## Arabidopsis thaliana MBD9 – Methyl-CpG-binding domain-containing protein 9

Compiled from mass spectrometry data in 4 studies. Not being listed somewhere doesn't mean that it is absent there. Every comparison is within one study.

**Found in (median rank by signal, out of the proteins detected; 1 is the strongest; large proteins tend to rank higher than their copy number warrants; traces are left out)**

- whole plant — rank 6700 of 10000 (1 study)

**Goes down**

- Cvi-0 vs Col-0, imbibed seeds, polysomal fraction — seeds of Arabidopsis thaliana accession Cvi-0 vs seeds of Arabidopsis thaliana accession Col-0 — 5.4x (n=3)

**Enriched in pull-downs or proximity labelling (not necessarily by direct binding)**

- histone H2B-TurboID pull-down vs nuclear TurboID-YFP control — biotin-labelled streptavidin pull-downs from transgenic Arabidopsis thaliana seedlings expressing nuclear TurboID-YFP — 2.5x (n=3)
- AP1 pull-down vs YFP alone — GFP-trap pull-downs from nuclei of Arabidopsis thaliana shoot tissue — 3.6x (n=3)
- CHR4 pull-down vs YFP alone — GFP-trap pull-downs from nuclei of Arabidopsis thaliana shoot tissue — 12x (n=3)